TMEM135 (Transmembrane protein 135), Homo sapiens

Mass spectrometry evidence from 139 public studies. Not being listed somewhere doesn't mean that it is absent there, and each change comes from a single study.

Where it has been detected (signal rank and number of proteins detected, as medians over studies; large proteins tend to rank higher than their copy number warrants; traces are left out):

breast	#1700 of 7300 (1 study)
hepatocytes	#1900 of 4300 (6 studies, 1300 to 2600)
AsPC-1 cells	#2400 of 6700 (1 study)
Huh7 cells (Homo sapiens with MERS coronavirus)	#2500 of 6900 (1 study)
liver spheroids	#2300 of 5900 (1 study)
jejunal enterocytes	#2400 of 6200 (1 study)
KM12C cells	#2700 of 6800 (1 study)
adipocytes	#2000 of 3700 (2 studies, 1400 to 2600)
liver	#2400 of 4900 (13 studies, middle half 2100 to 2700)
Jurkat cells	#3200 of 8400 (3 studies, 1400 to 4900)
hepatocyte spheroids	#2000 of 3200 (3 studies, 1900 to 2100)
SK-BR-3 cells	#2600 of 5600 (1 study)
heart left ventricle	#2600 of 5500 (1 study)
KM12 cells	#2900 of 6700 (1 study)
intestinal organoid monolayers (Homo sapiens with microbial community)	#3000 of 6300 (1 study)
OPM-2 cells	#3400 of 8100 (1 study)
induced hepatocytes	#2900 of 5900 (1 study)
T2 cells	#2700 of 4700 (1 study)
D283 Med cells	#3900 of 9600 (1 study)
KM12SM cells	#3600 of 6700 (1 study)
embryonic stem cells	#3700 of 7200 (1 study)
cultured adipocytes	#3400 of 6000 (1 study)
OV231 cells	#3700 of 7200 (1 study)
HepG2 cells	#3900 of 7800 (10 studies, middle half 3600 to 4800)
THP-1 cells	#3400 of 5500 (2 studies, 3000 to 3700)
CD4+ T cells	#4100 of 7700 (1 study)
Huh7 cells (Homo sapiens with SARS coronavirus)	#3700 of 6500 (1 study)
white matter	#3900 of 6900 (1 study)
thoracic aorta	#3900 of 6800 (1 study)
Huh7 cells	#4200 of 7600 (5 studies, 2000 to 6300)
proximal tubular epithelial cells	#3900 of 6400 (1 study)
Huh7 cells (Homo sapiens with Severe acute respiratory syndrome coronavirus 2)	#4200 of 7600 (1 study)
MEL202 R625G-DEG cells	#4400 of 7900 (1 study)
SK-MEL-147 cells	#4400 of 8000 (1 study)
PC-3 cells	#4700 of 9000 (1 study)
T47D cells	#3700 of 5600 (1 study)
BT-474 cells	#4400 of 7700 (2 studies, 3800 to 4900)
kidney tubulointerstitium	#4100 of 6800 (1 study)
CD4+ CAR-T cells	#3600 of 5100 (1 study)
jejunal mucosa	#4000 of 6400 (1 study)
HT-29 cells	#4800 of 9100 (3 studies, 1700 to 5400)
intestinal epithelial cell monolayers	#3800 of 5500 (1 study)
SK-MEL-2 cells	#4600 of 8000 (1 study)
NALM-6 cells	#4600 of 8100 (1 study)
LP-1 cells	#4600 of 8100 (1 study)
SW1463 cells	#4700 of 8600 (1 study)
prostate cancer organoids	#4300 of 7100 (1 study)
SH-SY5Y cells	#4900 of 9000 (2 studies, 3900 to 5900)
DLD-1 cells	#5000 of 9300 (2 studies, 4300 to 5600)
patient-derived tumoroids	#4300 of 6600 (1 study)
jejunal enteroids	#4300 of 6700 (1 study)
HT-1080 cells	#4800 of 8200 (1 study)
iPSC-derived cardiomyocytes	#5600 of 11000 (1 study)
valve interstitial cells	#4600 of 7600 (1 study)
HMy2.C1R cells	#4700 of 7700 (1 study)
colon organoids	#4700 of 7400 (1 study)
H441 cells	#4700 of 7600 (1 study)
MV4-11 cells	#5000 of 8400 (2 studies, 4800 to 5200)
enteroids	#4300 of 6300 (1 study)
Ramos cells	#4600 of 6800 (1 study)
MCF10A cells	#5000 of 8300 (2 studies, 4700 to 5400)
iPSC-derived macrophages	#5300 of 9100 (1 study)
293T cells (Homo sapiens with Severe acute respiratory syndrome coronavirus 2)	#5000 of 7600 (1 study)
293T cells	#5100 of 7600 (1 study)
LS180 cells	#6100 of 11000 (1 study)
NB1 cells	#5400 of 8300 (2 studies, 4400 to 6400)
HAP1 cells	#5400 of 8300 (2 studies, 4900 to 6000)
K562 cells	#5200 of 7500 (3 studies, 1800 to 5200)
A549 cells	#5200 of 7400 (5 studies, 2500 to 5900)
LS1034 cells	#5300 of 7900 (1 study)
PSN1 cells	#5700 of 8900 (1 study)
JJN-3 cells	#5600 of 8400 (1 study)
NCI-H929 cells	#5600 of 8500 (1 study)
induced pluripotent stem cells	#5400 of 8000 (3 studies, 2100 to 5500)
lung	#6100 of 9800 (2 studies, 5900 to 6200)
NCI-H660 cells	#6000 of 9500 (1 study)
HEK293 cells	#5700 of 8500 (2 studies, 5600 to 5800)
HCT116 cells	#6000 of 9000 (1 study)
iPSC-derived dopaminergic neurons	#6000 of 8800 (1 study)
T-REx-293 cells	#6200 of 8900 (1 study)
MDA-MB-231 cells	#6400 of 9400 (1 study)
MDA-MB-468 cells	#7400 of 11000 (1 study)

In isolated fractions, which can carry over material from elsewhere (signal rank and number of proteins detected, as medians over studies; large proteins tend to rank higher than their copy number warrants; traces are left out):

adipocytes, mitochondria	#380 of 2000 (1 study)
cerebral cortex, sarkosyl-insoluble fraction	#550 of 1800 (1 study)
lung adenocarcinoma cell lines, membranes	#640 of 2200 (1 study)

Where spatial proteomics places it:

peroxisome	U2OS cells, liver, HEK293 cells, THP-1 cells, iNeurons
mitochondrion	MRC-5 cells

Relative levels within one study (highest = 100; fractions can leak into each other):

SK-BR-3 cells 100, HCC70 cells 32, HCC1569 cells 24, LCC2 cells 24, down to HCC1954 cells 16
HCC1419 cells 100, T47D cells 62, HCC38 cells 39, BT-20 cells 36, down to MCF7 cells 28
MDA-MB-453 cells 100, SUM185PE cells 35, HCC1599 cells 33, MDA-MB-468 cells 26, down to HCC1937 cells 14
hepatocytes 100, Kupffer cells 11, hepatic stellate cells 4, liver sinusoidal endothelial cells 2
CCRF-SB cells 100, COG-LL-356h cells 93, Kasumi-2 cells 91, 697 cells 83, down to COG-LL-394h cells 32
AsPC-1 cells 100, PANC-1 cells 25, MIA PaCa-2 cells 6, HPAC cells 4, down to SW1990 cells 1
fractions of HEK293T cells: REEP5-positive ER membrane vesicles 100, microsomes 54, whole 41

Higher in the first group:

human 1BR3-hTERT immortalized fibroblasts; 6 Gy irradiation (48 h) vs untreated, in PBRM1 knockout cells: 2.2-fold (n=2)
human A431 epidermoid carcinoma cells; gefitinib (48 h) vs untreated, both with control siRNA: 1.5-fold (n=3)
primary B cells isolated from human peripheral blood and cultured; EBV infection (4 days) vs uninfected: 2.7-fold (n=3)
primary B cells isolated from human peripheral blood and cultured; EBV infection (7 days) vs uninfected: 3.5-fold (n=3)
primary B cells isolated from human peripheral blood and cultured; EBV infection (14 days) vs uninfected: 3.4-fold (n=3)
primary B cells isolated from human peripheral blood and cultured; EBV infection (28 days) vs uninfected: 2.8-fold (n=3)
human bone marrow-derived mesenchymal stromal cells expanded in culture; adipogenic differentiation (14 days) vs undifferentiated: quantified only in Adipocytes (n=5)
differentiated epithelial cells of human colon organoids grown in vitro vs stem cells of human colon organoids grown in vitro; differentiated cells vs stem cells: 1.7-fold (n=3)
adipocytes differentiated in culture from stromal vascular fraction cells of human subcutaneous adipose tissue; rosiglitazone vs solvent control: 10-fold (n=7)
human HT-29 colorectal adenocarcinoma cells; 25 µM mitragynine (24 h) vs DMSO vehicle: 1.5-fold (n=5)
human HT-29 colorectal adenocarcinoma cells; 50 µM mitragynine (24 h) vs DMSO vehicle: 1.8-fold (n=5)
proliferative early-passage human IMR90 lung fibroblasts; serum starvation (0.01% FBS, 1 day) vs complete medium: 2.5-fold (n=3)
induced hepatocytes differentiated from human iPSCs in culture vs human induced pluripotent stem cells; induced hepatocytes vs iPSCs, both control: 4.4-fold (n=5)
human Ff-I01 iPSCs differentiated into hepatocyte-like cells in 2D culture; day 4 of differentiation vs day 0 iPSCs: 2.2-fold (n=2)
human Ff-I01 iPSCs differentiated into hepatocyte-like cells in 2D culture; day 7 of differentiation vs day 0 iPSCs: 2.2-fold (n=3)
human Ff-I01 iPSCs differentiated into hepatocyte-like cells in 2D culture; day 9 of differentiation vs day 0 iPSCs: 1.9-fold (n=3)
human Ff-I01 iPSCs differentiated into hepatocyte-like cells in 2D culture; day 11 of differentiation vs day 0 iPSCs: 2.7-fold (n=3); this study has 3 more such comparisons
human jejunal enteroids derived from adult stem cells; apical-out suspension culture vs Matrigel culture, both in differentiation medium for 6 days: 3-fold (n=4)
fresh-frozen tumour tissue from patients with liver or bile duct cancers; hepatocellular carcinoma vs intrahepatic cholangiocarcinoma on normal liver: 3.9-fold (n=6)
immune cell-depleted cell pellets (tumor, hepatocyte and stromal cells) from liver tissue of patients with hepatocellular carcinoma; hepatocellular carcinoma tumor vs adjacent non-tumorous liver: 2.6-fold (n=29)
human LNCaP cells; compound T (48 h) vs DMSO: 2-fold (n=3)
human MCF7 breast cancer cells; long-term estrogen deprivation vs parental regular medium: 7.2-fold (n=3)
human MDA-MB-231 breast cancer cells; palbociclib (7 days) vs DMSO, in serum-containing medium: 1.6-fold (n=2)
human MDA-MB-231 breast cancer cells; palbociclib (7 days) vs DMSO, serum-free medium for the last 24 h: 1.3-fold (n=3)
human OCI-Ly8 diffuse large B cell lymphoma cells; EZH2 inhibitor vs DMSO: 2.2-fold (n=4)
human PANC-1 pancreatic cancer cells; RMC-7977 (168 h) vs DMSO: 1.5-fold (n=3)
human SH-SY5Y neuroblastoma cells; differentiation for 10 days vs undifferentiated, wild type: 3.4-fold (n=3)

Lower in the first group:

human 22Rv1 prostate cancer cells vs human RWPE-1 benign prostate epithelial cells; 22Rv1 prostate cancer cells vs benign RWPE-1 cells, both in MEM: 1.6-fold (n=3)
surgically resected breast tissue from patients with triple-negative breast cancer; triple-negative breast tumor vs matched adjacent non-tumor tissue: 3.9-fold (n=9)
human HEK293 wild-type cells; hypoxia (1% O2, 1 week) vs normoxia (21% O2): quantified only in Normoxia (n=3)
human Hep3B hepatoma cells with endogenous PNPLA3 (HiBiT-tagged); PNPLA3-I148M vs wild-type PNPLA3: 1.3-fold (n=8)
human IMR90 lung fibroblasts; replicative senescence vs proliferative cells: 2-fold (n=4)
H9 human embryonic stem cells differentiating into induced neurons by NGN2 induction; day 4 vs day 0 of neuronal differentiation: 2.2-fold (n=2)
H9 human embryonic stem cells differentiating into induced neurons by NGN2 induction; day 6 vs day 0 of neuronal differentiation: 2.4-fold (n=2)
H9 human embryonic stem cells differentiating into induced neurons by NGN2 induction; day 8 vs day 0 of neuronal differentiation: 3.1-fold (n=2)
H9 human embryonic stem cells differentiating into induced neurons by NGN2 induction; day 10 vs day 0 of neuronal differentiation: 2.8-fold (n=2)
H9 human embryonic stem cells differentiating into induced neurons by NGN2 induction; day 12 vs day 0 of neuronal differentiation: 3.1-fold (n=2)
human induced pluripotent stem cells 201B7 vs human dermal fibroblasts HDF1388 in culture; iPSC 201B7 vs parental dermal fibroblasts: 1.6-fold (n=3)
human KOLF2.1J iPSCs differentiated into neurons in culture; day 14 of neuronal differentiation vs undifferentiated iPSCs: 2.1-fold (n=5)
human KOLF2.1J iPSCs differentiated into neurons in culture; day 28 of neuronal differentiation vs undifferentiated iPSCs: 1.5-fold (n=5)
formalin-fixed paraffin-embedded liver tissue from patients with hepatocellular carcinoma; lymphocyte-rich hepatocellular carcinoma vs adjacent normal tissue: 3.1-fold (n=13)
membrane proteins from human lung adenocarcinoma cell lines; CL1-5 cell line vs CL1-0 cell line: 3.7-fold (n=3)
early-stage non-small cell lung cancer tumours; squamous cell carcinoma vs adenocarcinoma: 1.5-fold (n=32)
early-stage non-small cell lung cancer tumours; large cell neuroendocrine carcinoma vs adenocarcinoma: 1.4-fold (n=10)
human MM.1S multiple myeloma cells; E14 (1 µM, 18 h) vs DMSO: 1.9-fold (n=4)
tissue-engineered human veins; reconditioning with whole blood vs decellularized: 1.4-fold (n=15)

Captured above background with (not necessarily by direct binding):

neutravidin pull-downs of clicked probe-labeled proteins from human epithelial cancer cells; x-alk-IAA probe with UV vs without UV: quantified only in x-alk-IAA UV (n=4)
APEX2 proximity-labelling streptavidin pull-downs from human U2OS Flp-In T-REx cells expressing mitochondria-anchored FRB-FIS1; APEX2-ULK1-K46I vs APEX2 alone, both tethered to mitochondria: 10-fold (n=3)

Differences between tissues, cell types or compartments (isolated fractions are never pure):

Homo sapiens A549 cells; late vs early endosomes, infected without amphotericin B: 1.6-fold lower (n=3)
Homo sapiens CD4+ T cells; membrane/organelle fraction vs cytosol, resting cells: 1.8-fold higher (n=3)
Homo sapiens; hepatic stellate cells vs hepatocytes: 20-fold lower (n=3)
Homo sapiens; liver sinusoidal endothelial cells vs hepatocytes: 63-fold lower (n=3)